Title: TNF alpha induced protein 2 (Tnfaip2) in Rattus norvegicus

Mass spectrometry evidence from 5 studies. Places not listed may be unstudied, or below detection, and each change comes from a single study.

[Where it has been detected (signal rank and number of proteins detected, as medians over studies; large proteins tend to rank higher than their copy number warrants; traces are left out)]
- spermatids — rank 1300 of 4200 (1 study)
- spermatocytes — rank 1400 of 4300 (1 study)
- Sertoli cells — rank 1700 of 4400 (1 study)
- NR8383 cells — rank 2100 of 6000 (1 study)
- testis — rank 2400 of 5600 (1 study)
- cardiac fibroblasts — rank 1800 of 2800 (1 study)
- glomerulus — rank 3400 of 6200 (1 study)

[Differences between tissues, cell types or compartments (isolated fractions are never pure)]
- testis vs kidney, in Rattus norvegicus: quantified only in testis (n=4)